Heart lipids in cardiomyocyte Pla2g6-knockout versus wild-type mice after aortic constriction

iPLA2β, encoded by Pla2g6, hydrolyses phospholipids to free fatty acids and lysophospholipids, and has been linked to caspase-independent cell death. Mice lacking Pla2g6 in cardiomyocytes (floxed Pla2g6 with Myh6-driven Cre) and Cre-negative littermates were subjected to transverse aortic constriction, and whole hearts were compared by untargeted negative-ion lipidomics.

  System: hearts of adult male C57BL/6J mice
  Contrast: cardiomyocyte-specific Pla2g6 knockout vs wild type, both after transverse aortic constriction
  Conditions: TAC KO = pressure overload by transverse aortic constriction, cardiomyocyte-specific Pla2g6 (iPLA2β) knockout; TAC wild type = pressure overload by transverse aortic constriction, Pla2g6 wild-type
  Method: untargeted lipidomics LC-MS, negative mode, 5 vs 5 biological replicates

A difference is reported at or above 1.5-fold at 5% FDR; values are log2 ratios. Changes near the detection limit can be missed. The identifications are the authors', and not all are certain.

Of 211 compounds compared, 7 were higher and 22 lower in “TAC KO” than in “TAC wild type”.

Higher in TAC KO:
  FA 22:4  +1.1, 5/5 agree
  FA 22:5  +1.0, 5/5 agree
  FA 20:3  +1.0, 5/5 agree
  FA 22:6  +0.9, 5/5 agree
  PE 17:1_22:6  +0.7, 5/5 agree
  PI 19:0_20:4  +0.6, 5/5 agree
  PE 18:3_22:6  +0.6, 5/5 agree

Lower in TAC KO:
  LPG 16:0  -1.4, 5/5 agree
  LPE 18:1  -1.3, 5/5 agree
  BMP 18:1_18:2  -1.3, 5/5 agree
  LPC 16:0  -1.2, 5/5 agree
  LPE 18:0  -1.2, 5/5 agree
  PG 18:2_18:2  -1.2, 5/5 agree
  LPG 18:2  -1.0, 5/5 agree
  LPE 16:0  -1.0, 5/5 agree
  LPC 18:1  -1.0, 5/5 agree
  PS 16:0_18:1  -1.0, 4/4 agree
  PI 18:0_18:1  -0.9, 5/5 agree
  PS 16:0_22:6  -0.9, 5/5 agree
  LPC 18:0  -0.8, 5/5 agree
  FA 20:4  -0.8, 5/5 agree
  LPC 18:2  -0.8, 5/5 agree
  PG 16:0_18:0  -0.8, 2/2 agree
  LPE 18:2  -0.8, 5/5 agree
  PG 16:0_16:0  -0.7, 5/5 agree
  LPI 18:1  -0.7, 5/5 agree
  PC 16:0_16:1  -0.7, 5/5 agree
  PG 18:1_18:2  -0.6, 5/5 agree
  LPS 18:0  -0.6, 5/5 agree

Lysophospholipids of several classes (LPC, LPE, LPG and LPS 18:0) are lower in knockout hearts, consistent with reduced phospholipase activity. The higher polyunsaturated free fatty acids in knockout hearts largely reflect a steeper drop of these acids after constriction in wild-type hearts than in knockout hearts. The deletion is restricted to cardiomyocytes, so other cardiac cells still express the enzyme.